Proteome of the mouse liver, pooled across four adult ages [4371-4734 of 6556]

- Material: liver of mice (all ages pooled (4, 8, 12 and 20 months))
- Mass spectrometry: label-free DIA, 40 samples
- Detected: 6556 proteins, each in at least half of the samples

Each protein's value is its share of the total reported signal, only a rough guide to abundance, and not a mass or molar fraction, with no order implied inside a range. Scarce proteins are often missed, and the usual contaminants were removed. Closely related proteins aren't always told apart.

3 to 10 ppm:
2310061I04Rik (RIKEN cDNA 2310061I04 gene); Abcd1 (ATP-binding cassette sub-family D member 1); Abcg8 (ATP-binding cassette sub-family G member 8); Abhd15 (Protein ABHD15); Abhd6 (Monoacylglycerol lipase ABHD6); Acap2 (Arf-GAP with coiled-coil, ANK repeat and PH domain-containing protein 2); Acot9 (Acyl-coenzyme A thioesterase 9, mitochondrial); Actr1b (Beta-centractin); Adck5 (Uncharacterized aarF domain-containing protein kinase 5); Ado (2-aminoethanethiol dioxygenase); Adprh (ADP-ribosylhydrolase ARH1); Alg11 (GDP-Man:Man(3)GlcNAc(2)-PP-Dol alpha-1,2-mannosyltransferase); Alg9 (Alpha-1,2-mannosyltransferase ALG9); Alpl (Alkaline phosphatase, tissue-nonspecific isozyme); Ankrd46 (Ankyrin repeat domain-containing protein 46); Anks1a (Ankyrin repeat and SAM domain-containing protein 1A); Ap3s1 (AP-3 complex subunit sigma-1); Aplp2 (Amyloid beta precursor like protein 2); Apol7a (Apolipoprotein L 7a).
Apol9b (Apolipoprotein L 9b); Apon (Apolipoprotein N); App (Amyloid-beta precursor protein); Appl1 (DCC-interacting protein 13-alpha); Arhgap21 (Rho GTPase-activating protein 21); Arhgap25 (Rho GTPase-activating protein 25); Arhgap31 (Rho GTPase-activating protein 31); Arhgap35 (Rho GTPase-activating protein 35); Arhgef5 (Rho guanine nucleotide exchange factor 5); Arrb1 (Beta-arrestin-1); Arsa (Arylsulfatase A); Arvcf (Splicing regulator ARVCF); Atg4b (Cysteine protease ATG4B); Atg5 (Autophagy protein 5); Atpaf2 (ATP synthase mitochondrial F1 complex assembly factor 2); AW551984 (Expressed sequence AW551984); B4galt1 (Beta-1,4-galactosyltransferase 1); Babam2 (BRISC and BRCA1-A complex member 2); Bak1 (Bcl-2 homologous antagonist/killer).
Bcl7a (B-cell CLL/lymphoma 7 protein family member A); Becn1 (Beclin-1); Bicd2 (Protein bicaudal D homolog 2); Bpnt2 (Golgi-resident adenosine 3',5'-bisphosphate 3'-phosphatase); Brcc3 (Lys-63-specific deubiquitinase BRCC36); Brd7 (Bromodomain-containing protein 7); Brd8 (Bromodomain-containing protein 8); Bud31 (Protein BUD31 homolog); C6 (Complement component C6); Camsap2 (Calmodulin-regulated spectrin-associated protein 2); Capg (Macrophage-capping protein); Ccdc69 (Coiled-coil domain-containing protein 69); Ccdc85c (Coiled-coil domain-containing protein 85C); Ccser2 (Serine-rich coiled-coil domain-containing protein 2); Cd14 (Monocyte differentiation antigen CD14); Cdk12 (Cyclin-dependent kinase 12); Cdk5 (Cyclin-dependent kinase 5); Cdk6 (Cyclin-dependent kinase 6); Cfhr4 (Complement factor H-related 4).
Chac2 (Putative glutathione-specific gamma-glutamylcyclotransferase 2); Champ1 (Chromosome alignment-maintaining phosphoprotein 1); Chd8 (Chromodomain-helicase-DNA-binding protein 8); Chil4 (Chitinase-like protein 4); Clec3b (Tetranectin); Cnot4 (CCR4-NOT transcription complex subunit 4); Coa5 (Cytochrome c oxidase assembly factor 5); Col6a5 (Collagen alpha-5(VI) chain); Cox15 (Heme A synthase COX15); Cpsf1 (Cleavage and polyadenylation specificity factor subunit 1); Cpsf3 (Cleavage and polyadenylation specificity factor subunit 3); Cryzl1 (Quinone oxidoreductase-like protein 1); Csnk2a2 (Casein kinase II subunit alpha'); Ctnnbip1 (Beta-catenin-interacting protein 1); Ctu2 (Cytoplasmic tRNA 2-thiolation protein 2); Custos (Protein CUSTOS); Cux1 (Homeobox protein cut-like 1); Cybb (NADPH oxidase 2); Cyp39a1 (24-hydroxycholesterol 7-alpha-hydroxylase).
Cyp4f13 (Cytochrome P450 CYP4F13); Daglb (Diacylglycerol lipase-beta); Dctn3 (Dynactin subunit 3); Dctn4 (Dynactin subunit 4); Dennd4a (DENN/MADD domain-containing 4A); Dennd5b (DENN domain-containing protein 5B); Derl3 (Derlin-3); Diaph2 (Protein diaphanous homolog 2); Dmac2l (ATP synthase subunit s, mitochondrial); Dnajb9 (DnaJ homolog subfamily B member 9); Dnajc7 (DnaJ homolog subfamily C member 7); Dpy19l1 (Protein C-mannosyl-transferase DPY19L1); Dram2 (DNA damage-regulated autophagy modulator protein 2); Ear2 (Eosinophil cationic protein 2); Ecsit (Evolutionarily conserved signaling intermediate in Toll pathway, mitochondrial); Efemp1 (EGF-containing fibulin-like extracellular matrix protein 1); Efr3a (Protein EFR3 homolog A); Ehd4 (EH domain-containing protein 4); Elp3 (Elongator complex protein 3).
Enpp5 (Ectonucleotide pyrophosphatase/phosphodiesterase family member 5); Epb41l3 (Band 4.1-like protein 3); Erlin1 (Erlin-1); Esyt2 (Extended synaptotagmin-2); F12 (Coagulation factor XII); Faf1 (FAS-associated factor 1); Fam135a (Protein FAM135A); Fbxo30 (F-box only protein 30); Fhit (Bis(5'-adenosyl)-triphosphatase); Fmr1 (Fragile X messenger ribonucleoprotein 1); Fn3k (Fructosamine-3-kinase); Fundc2 (FUN14 domain-containing protein 2); Fxr2 (RNA-binding protein FXR2); Ggnbp2 (Gametogenetin-binding protein 2); Ggt6 (Glutathione hydrolase 6); Ghr (Growth hormone receptor); Gm42715 (Snf2-related CREBBP activator protein); Gm4951 (Interferon-gamma-inducible GTPase Ifgga2 protein); Gnl3 (Guanine nucleotide-binding protein-like 3).
Golm1 (Golgi membrane protein 1); Golm2 (Protein GOLM2); Golt1a (Vesicle transport protein GOT1A); Gpatch2 (G patch domain-containing protein 2); Gprc5c (G-protein coupled receptor family C group 5 member C); Gsk3b (Glycogen synthase kinase-3 beta); Gtf2h1 (General transcription factor IIH subunit 1); Gtf3c2 (General transcription factor 3C polypeptide 2); Gtf3c3 (General transcription factor IIIC, polypeptide 3); Gvin1 (Interferon-induced very large GTPase 1); H2-Aa (H-2 class II histocompatibility antigen, A-B alpha chain); H2-Q7 (H-2 class I histocompatibility antigen, Q7 alpha chain); Hars2 (Histidine--tRNA ligase, mitochondrial); Helz2 (3'-5' exoribonuclease HELZ2); Herc4 (Probable E3 ubiquitin-protein ligase HERC4); Hhex (Hematopoietically-expressed homeobox protein Hhex); Higd1a (HIG1 domain family member 1A, mitochondrial); Hip1r (Huntingtin-interacting protein 1-related protein); Hmox1 (Heme oxygenase 1).
Hnrnph3 (Heterogeneous nuclear ribonucleoprotein H3); Homer2 (Homer protein homolog 2); Hspbp1 (Hsp70-binding protein 1); Hyal2 (Hyaluronidase-2); Ift20 (Intraflagellar transport protein 20 homolog); Igkv6-13 (Immunoglobulin kappa variable 6-13); Igkv9-124 (Immunoglobulin kappa chain variable 9-124); Ikbkb (Inhibitor of nuclear factor kappa-B kinase subunit beta); Ilrun (Protein ILRUN); Ints6 (Integrator complex subunit 6); Ipo9 (Importin-9); Iqsec1 (IQ motif and SEC7 domain-containing protein 1); Irf5 (Interferon regulatory factor 5); Irgq (Immunity-related GTPase family Q protein); Itga6 (Integrin alpha-6); Jtb (Protein JTB); Khdc4 (KH homology domain-containing protein 4); Kiaa0319l (Dyslexia-associated protein KIAA0319-like protein); Klc1 (Kinesin light chain 1).
Kras (GTPase KRas); Lamb1 (Laminin subunit beta-1); Larp7 (La-related protein 7); Lipt1 (Lipoyl amidotransferase LIPT1, mitochondrial); Llgl2 (LLGL scribble cell polarity complex component 2); Lmtk2 (Serine/threonine-protein kinase LMTK2); Lnpk (Endoplasmic reticulum junction formation protein lunapark); Lpin1 (Phosphatidate phosphatase LPIN1); Lsm12 (Protein LSM12); Ltf (Lactotransferrin); Ly6g2 (Lymphocyte antigen 6 complex, locus G2); Lysmd1 (LysM and putative peptidoglycan-binding domain-containing protein 1); Lyz2 (Lysozyme C-2); Map1s (Microtubule-associated protein 1S); Mapk3 (Mitogen-activated protein kinase 3); Mapkapk2 (MAP kinase-activated protein kinase 2); Med19 (Mediator of RNA polymerase II transcription subunit 19); Med7 (Mediator of RNA polymerase II transcription subunit 7); Mettl27 (Methyltransferase-like 27).
Mib1 (E3 ubiquitin-protein ligase MIB1); Mmrn1 (Multimerin-1); Mon2 (Protein MON2 homolog); Morc3 (MORC family CW-type zinc finger protein 3); Mpdz (Multiple PDZ domain protein); Mrpl14 (Large ribosomal subunit protein uL14m); Mrpl21 (Large ribosomal subunit protein bL21m); Mrpl3 (Large ribosomal subunit protein uL3m); Mrpl42 (Large ribosomal subunit protein mL42); Mrps12 (Small ribosomal subunit protein uS12m); Msi2 (RNA-binding protein Musashi homolog 2); Mtif2 (Translation initiation factor IF-2, mitochondrial); Myl3 (Myosin light chain 3); Myo1d (Unconventional myosin-Id); Mzt1 (Mitotic-spindle organizing protein 1); Naa25 (N-alpha-acetyltransferase 25, NatB auxiliary subunit); Ncbp1 (Nuclear cap-binding protein subunit 1); Ncbp2 (Nuclear cap-binding protein subunit 2); Ncoa4 (Nuclear receptor coactivator 4).
Ndrg3 (Protein NDRG3); Ndufaf7 (Protein arginine methyltransferase NDUFAF7, mitochondrial); Necab1 (N-terminal EF-hand calcium-binding protein 1); Nedd4l (E3 ubiquitin-protein ligase NEDD4-like); Nes (Nestin); Nfic (Nuclear factor 1 C-type); Nfya (Nuclear transcription factor Y subunit alpha); Nid1 (Nidogen-1); Nlrx1 (NLR family member X1); Nom1 (Nucleolar MIF4G domain-containing protein 1); Nop53 (Ribosome biogenesis protein NOP53); Notch1 (Neurogenic locus notch homolog protein 1); Nsd3 (Histone-lysine N-methyltransferase NSD3); Nsrp1 (Nuclear speckle splicing regulatory protein 1); Nt5c2 (Cytosolic purine 5'-nucleotidase); Osbpl6 (Oxysterol-binding protein-related protein 6); Otud7b (OTU domain-containing protein 7B); Papss1 (Bifunctional 3'-phosphoadenosine 5'-phosphosulfate synthase 1); Parl (Presenilin-associated rhomboid-like protein, mitochondrial).
Pde3b (cGMP-inhibited 3',5'-cyclic phosphodiesterase 3B); Pdp2 ([Pyruvate dehydrogenase [acetyl-transferring]]-phosphatase 2, mitochondrial); Pdrg1 (p53 and DNA damage-regulated protein 1); Pdzk1ip1 (PDZK1-interacting protein 1); Perp (p53 apoptosis effector related to PMP-22); Pf4 (Platelet factor 4); Phkb (Phosphorylase b kinase regulatory subunit beta); Pi4ka (Phosphatidylinositol 4-kinase alpha); Pip4k2b (Phosphatidylinositol 5-phosphate 4-kinase type-2 beta); Pisd (Phosphatidylserine decarboxylase proenzyme, mitochondrial); Pkp3 (Plakophilin-3); Plcb1 (1-phosphatidylinositol 4,5-bisphosphate phosphodiesterase beta-1); Plekhm1 (Pleckstrin homology domain-containing family M member 1); Plin4 (Perilipin-4); Plin5 (Perilipin-5); Pnisr (Arginine/serine-rich protein PNISR); Pnkp (Bifunctional polynucleotide phosphatase/kinase); Polr1g (DNA-directed RNA polymerase I subunit RPA34); Polr2h (DNA-directed RNA polymerases I, II, and III subunit RPABC3).
Polr2j (DNA-directed RNA polymerase II subunit RPB11); Polr2m (DNA-directed RNA polymerase II subunit GRINL1A); Ppdpf (Pancreatic progenitor cell differentiation and proliferation factor); Ppie (Peptidyl-prolyl cis-trans isomerase E); Ppp1r12b (Protein phosphatase 1 regulatory subunit 12B); Ppp1r3g (Protein phosphatase 1 regulatory subunit 3G); Ppp2r5e (Serine/threonine-protein phosphatase 2A 56 kDa regulatory subunit epsilon isoform); Prkag2 (5'-AMP-activated protein kinase subunit gamma-2); Prmt5 (Protein arginine N-methyltransferase 5); Proc (Vitamin K-dependent protein C); Prpf18 (Pre-mRNA-splicing factor 18); Prps1l1 (Ribose-phosphate diphosphokinase); Prr3 (Proline-rich protein 3); Psmg2 (Proteasome assembly chaperone 2); Psph (Phosphoserine phosphatase); Ptcd2 (Pentatricopeptide repeat-containing protein 2, mitochondrial); Ptp4a2 (Protein tyrosine phosphatase type IVA 2); Ptpn1 (Tyrosine-protein phosphatase non-receptor type 1); Ptprc (Receptor-type tyrosine-protein phosphatase C).
Ptprd (Receptor-type tyrosine-protein phosphatase delta); Rab17 (Ras-related protein Rab-17); Rab3gap2 (Rab3 GTPase-activating protein non-catalytic subunit); Rab43 (Ras-related protein Rab-43); Rabgap1l (Rab GTPase-activating protein 1-like); Rae1 (mRNA export factor); Rap2a (Ras-related protein Rap-2a); Rap2c (Ras-related protein Rap-2c); Rassf7 (Ras association domain-containing protein 7); Rassf8 (Ras association domain-containing protein 8); Rbm15 (RNA-binding protein 15); Rfk (Riboflavin kinase); Rhob (Rho-related GTP-binding protein RhoB); Riok2 (Serine/threonine-protein kinase RIO2); Rnaseh2c (Ribonuclease H2 subunit C); Rnf14 (E3 ubiquitin-protein ligase RNF14); Rnf25 (E3 ubiquitin-protein ligase RNF25); Rpa3 (Replication protein A 14 kDa subunit); Rybp (RING1 and YY1-binding protein).
Sap130 (Histone deacetylase complex subunit SAP130); Sars2 (Serine--tRNA ligase, mitochondrial); Sart3 (Spliceosome associated factor 3, U4/U6 recycling protein); Sash3 (SAM and SH3 domain-containing protein 3); Scamp1 (Secretory carrier-associated membrane protein 1); Scarf2 (Scavenger receptor class F member 2); Sco1 (Protein SCO1 homolog, mitochondrial); Sdcbp (Syntenin-1); Seh1l (Nucleoporin SEH1); Selenoi (Ethanolaminephosphotransferase 1); Serinc3 (Serine incorporator 3); Serpinb6b (NK13); Setd7 (Histone-lysine N-methyltransferase SETD7); Sh3glb1 (Endophilin-B1); Sh3kbp1 (SH3 domain-containing kinase-binding protein 1); Sim1 (Single-minded homolog 1); Sirt2 (NAD-dependent protein deacetylase sirtuin-2); Skic3 (Superkiller complex protein 3); Slc1a2 (Excitatory amino acid transporter 2).
Slc1a7 (Excitatory amino acid transporter 5); Slc25a17 (Peroxisomal membrane protein PMP34); Slc33a1 (Acetyl-coenzyme A transporter 1); Smap1 (Stromal membrane-associated protein 1); Smarca5 (SWI/SNF-related matrix-associated actin-dependent regulator of chromatin subfamily A member 5); Smim14 (Small integral membrane protein 14); Sncg (Gamma-synuclein); Sowahc (Ankyrin repeat domain-containing protein SOWAHC); Spns1 (Protein spinster homolog 1); Spta1 (Spectrin alpha chain, erythrocytic 1); Ss18 (Protein SSXT); Stag1 (Cohesin subunit SA-1); Ston1 (Stonin-1); Stub1 (E3 ubiquitin-protein ligase CHIP); Stxbp2 (Syntaxin-binding protein 2); Supt6h (Transcription elongation factor SPT6); Syne1 (Nesprin-1); Tap2 (Antigen peptide transporter 2); Tbc1d24 (TBC1 domain family member 24).
Tcf20 (Transcription factor 20); Tcp11l2 (T-complex protein 11-like protein 2); Tdp2 (Tyrosyl-DNA phosphodiesterase 2); Tenm3 (Teneurin-3); Thop1 (Thimet oligopeptidase); Thumpd3 (tRNA (guanine(6)-N(2))-methyltransferase THUMP3); Timm22 (Mitochondrial import inner membrane translocase subunit Tim22); Tmed1 (Transmembrane emp24 domain-containing protein 1); Tmem120a (Transmembrane protein 120A); Tmem134 (Transmembrane protein 134); Tmem147 (BOS complex subunit TMEM147); Tmem219 (Insulin-like growth factor-binding protein 3 receptor); Tmem38b (Trimeric intracellular cation channel type B); Tmx3 (Protein disulfide-isomerase TMX3); Tnc (Tenascin); Tnip2 (TNFAIP3-interacting protein 2); Tnpo3 (Transportin-3); Tor1b (Torsin-1B); Tppp3 (Tubulin polymerization-promoting protein family member 3).
Trim24 (Transcription intermediary factor 1-alpha); Trip6 (Thyroid receptor-interacting protein 6); Trit1 (tRNA dimethylallyltransferase); Tsnax (Translin-associated protein X); Ttc39b (Tetratricopeptide repeat protein 39B); Ttc4 (Tetratricopeptide repeat protein 4); Ttc9c (Tetratricopeptide repeat protein 9C); Tusc2 (Tumor suppressor candidate 2); Tut4 (Terminal uridylyltransferase 4); Txlng (Gamma-taxilin); Txndc9 (Thioredoxin domain-containing protein 9); Tysnd1 (Peroxisomal leader peptide-processing protease); Uba6 (Ubiquitin-like modifier-activating enzyme 6); Ube2o ((E3-independent) E2 ubiquitin-conjugating enzyme UBE2O); Ube4b (Ubiquitin conjugation factor E4 B); Ubp1 (Upstream-binding protein 1); Uhrf1bp1 (UHRF1 (ICBP90)-binding protein 1); Upf3b (UPF3 regulator of nonsense transcripts homolog B (yeast)); Uqcc1 (Ubiquinol-cytochrome c reductase complex assembly factor 1).
Usf1 (Upstream stimulatory factor 1); Usp19 (Ubiquitin carboxyl-terminal hydrolase 19); Usp7 (Ubiquitin carboxyl-terminal hydrolase 7); Utp14a (U3 small nucleolar RNA-associated protein 14 homolog A); Vac14 (Protein VAC14 homolog); Vgll4 (Transcription cofactor vestigial-like protein 4); Vhl (von Hippel-Lindau disease tumor suppressor); Vps26c (Vacuolar protein sorting-associated protein 26C); Vrk3 (Serine/threonine-protein kinase VRK3); Vwf (von Willebrand factor); Wdr77 (Methylosome protein WDR77); Xaf1 (XIAP-associated factor 1); Xrn1 (5'-3' exoribonuclease 1); Yae1d1 (Yae1 domain-containing 1); Yes1 (Tyrosine-protein kinase Yes); Yif1a (Protein YIF1A); Yif1b (Protein YIF1B); Zc3hc1 (Zinc finger C3HC-type protein 1); Zfand5 (AN1-type zinc finger protein 5).
Zfp36l1 (mRNA decay activator protein ZFP36L1); Zfp512b (Zinc finger protein 512B); Zfyve9 (Zinc finger FYVE domain-containing protein).